Proteins preserved in ancient human dental calculus from Bronze and Iron Age sites in the Mongolian Altai

Dental calculus is mineralised dental plaque. As it forms, it traps proteins from oral bacteria, saliva, gingival fluid and food, and it can preserve them for thousands of years. Here, calculus scraped from the teeth of people buried at Bronze Age and Iron Age sites in the Altai Mountains of western Mongolia was demineralised, digested with trypsin and searched against human, microbial and dairy protein sequences. The main aim was to trace when milk from ruminants and horses entered the diet.

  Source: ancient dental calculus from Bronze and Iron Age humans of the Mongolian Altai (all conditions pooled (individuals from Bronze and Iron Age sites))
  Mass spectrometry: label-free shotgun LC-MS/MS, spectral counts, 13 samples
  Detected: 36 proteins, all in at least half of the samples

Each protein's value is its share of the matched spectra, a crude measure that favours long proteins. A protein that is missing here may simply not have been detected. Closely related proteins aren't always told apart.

ALB (Albumin): 100000 ppm; MPO (Myeloperoxidase): 93000 ppm; S100A9 (Protein S100-A9): 65000 ppm, seen in 11 of 13; SERPINA1 (Alpha-1-antitrypsin): 62000 ppm; SERPINC1 (Antithrombin-III): 61000 ppm; S100A8 (Protein S100-A8): 29000 ppm; COL1A1 (Collagen alpha-1(I) chain): 29000 ppm, seen in 9 of 13; LTF (Lactotransferrin): 25000 ppm, seen in 9 of 13; DEFA3 (Neutrophil defensin 3): 24000 ppm, seen in 11 of 13; CTSG (Cathepsin G): 23000 ppm, seen in 12 of 13; LYZ (Lysozyme C): 22000 ppm, seen in 12 of 13; SERPINA3 (Alpha-1-antichymotrypsin): 21000 ppm, seen in 12 of 13; C3 (Complement C3): 19000 ppm, seen in 10 of 13; COL1A2 (Collagen alpha-2(I) chain): 18000 ppm, seen in 7 of 13; PIP (Prolactin-inducible protein): 15000 ppm, seen in 11 of 13; ELANE (Neutrophil elastase): 11000 ppm, seen in 8 of 13; BPI (Bactericidal permeability-increasing protein): 11000 ppm, seen in 10 of 13; IGKC (Immunoglobulin kappa constant): 10000 ppm, seen in 8 of 13; PRTN3 (Myeloblastin): 10000 ppm, seen in 10 of 13; RETN (Resistin): 10000 ppm; P0DOX5 (Immunoglobulin gamma-1 heavy chain): 9800 ppm, seen in 10 of 13; PGLYRP1 (Peptidoglycan recognition protein 1): 9800 ppm, seen in 11 of 13.
SERPINB1 (Leukocyte elastase inhibitor): 9400 ppm, seen in 9 of 13; gap (Glyceraldehyde-3-phosphate dehydrogenase) from Actinomyces israelii: 8700 ppm, seen in 7 of 13; AZU1 (Azurocidin): 8600 ppm, seen in 10 of 13; SERPINB3 (Serpin B3): 7300 ppm, seen in 8 of 13; CP (Ceruloplasmin): 6100 ppm, seen in 7 of 13; A0ABT4I6I6 (ATP synthase subunit beta) from Actinomyces israelii: 6100 ppm, seen in 11 of 13; SERPING1 (Plasma protease C1 inhibitor): 5200 ppm, seen in 10 of 13; RNASE3 (Eosinophil cationic protein): 4100 ppm, seen in 8 of 13; LCN1 (Lipocalin-1): 3500 ppm, seen in 8 of 13; APOA1 (Apolipoprotein A-I): 3200 ppm, seen in 7 of 13; ACTG1 (Actin, cytoplasmic 2): 3200 ppm, seen in 8 of 13; TKT (Transketolase): 2900 ppm, seen in 7 of 13; MMP9 (Matrix metalloproteinase-9): 2900 ppm, seen in 7 of 13; DMBT1 (Scavenger receptor cysteine-rich domain-containing protein DMBT1): 2400 ppm, seen in 7 of 13.

Host innate immune proteins dominate the human portion, with many coming from neutrophils, including granule proteins (myeloperoxidase, neutrophil defensin 3, cathepsin G, neutrophil elastase, myeloblastin and azurocidin) and the cytosolic S100-A8/A9. Plasma proteins such as albumin and several serpins are also prominent. This mix is what one expects from gingival crevicular fluid trapped at the gum line, while prolactin-inducible protein, lipocalin-1 and DMBT1 point to a salivary contribution. Many identifications come from oral bacteria such as Actinomyces, and the ancient, degraded material means that counts reflect preservation as well as original abundance.